## Cytochrome c oxidase subunit 5B, isoform A (CG11015), Drosophila melanogaster

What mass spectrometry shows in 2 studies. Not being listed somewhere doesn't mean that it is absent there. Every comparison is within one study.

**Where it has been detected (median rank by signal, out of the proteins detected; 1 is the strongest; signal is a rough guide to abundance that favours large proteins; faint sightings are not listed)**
- whole body	#89 of 3100 (1 study)
- female reproductive tract	#160 of 1700 (1 study)
- male accessory gland	#230 of 1500 (1 study)